# HDHD2, STAS domain-containing protein in Gallus gallus [A0A1D5P856]

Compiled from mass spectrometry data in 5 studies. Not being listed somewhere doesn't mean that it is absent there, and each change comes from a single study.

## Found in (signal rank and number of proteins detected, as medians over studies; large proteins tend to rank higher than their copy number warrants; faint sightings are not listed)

- breast muscle — rank 700 of 1300 (1 study)
- chondrogenic micromass culture — rank 1800 of 5900 (1 study)
- brain — rank 2200 of 6300 (1 study)
- liver — rank 2200 of 5300 (1 study)
- midbrain — rank 3100 of 5800 (1 study)